C4B63_21g116 – Uncharacterized protein, Trypanosoma cruzi

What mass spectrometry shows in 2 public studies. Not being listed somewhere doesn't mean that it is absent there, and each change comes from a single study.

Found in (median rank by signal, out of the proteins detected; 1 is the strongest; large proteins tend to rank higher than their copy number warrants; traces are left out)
- trypomastigotes  no. 1500 of 2300 (1 study)
- cultured cells (Trypanosoma cruzi with Rattus norvegicus)  no. 2100 of 3100 (1 study)
- cultured cells  no. 2200 of 3200 (1 study)